## MAX2 – F-box protein MAX2 in Arabidopsis thaliana

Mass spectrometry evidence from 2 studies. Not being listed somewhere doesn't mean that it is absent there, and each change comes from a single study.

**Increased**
• Arabidopsis thaliana Col-0 plants | carbon starvation vs control with carbon | 2.2× (n=4)
• Arabidopsis thaliana plants | nitrogen starvation vs control with nitrogen, in atg7 knockout | 2.3× (n=4)
• Arabidopsis thaliana plants | nitrogen starvation vs control with nitrogen, in atg8 nine-gene mutant | 1.6× (n=4)

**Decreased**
• 8-day-old dark-grown seedlings of Arabidopsis thaliana | lon1-1 mutant vs wild type Col-0 | 1.8× (n=3)